== Arhgef4 (Rho guanine nucleotide exchange factor 4) in Mus musculus [Q7TNR9] ==

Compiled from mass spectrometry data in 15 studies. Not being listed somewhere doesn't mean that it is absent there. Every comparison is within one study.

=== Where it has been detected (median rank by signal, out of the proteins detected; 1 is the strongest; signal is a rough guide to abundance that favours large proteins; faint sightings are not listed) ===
dentate gyrus  rank 1600 of 4700 (1 study)
striatum  rank 3700 of 8300 (2 studies, 2600 to 4900)
hippocampal neurons  rank 3800 of 7300 (2 studies, 3400 to 4200)
small intestine  rank 3700 of 6900 (1 study)
brain  rank 4200 of 7900 (4 studies, 3200 to 4800)
hippocampus  rank 4200 of 7500 (4 studies, 3900 to 4600)

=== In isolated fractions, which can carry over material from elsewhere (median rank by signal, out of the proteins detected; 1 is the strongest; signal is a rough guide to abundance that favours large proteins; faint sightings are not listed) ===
hippocampus, cytosol  rank 1900 of 7800 (1 study)
cerebral cortex, cytosol  rank 2300 of 8200 (1 study)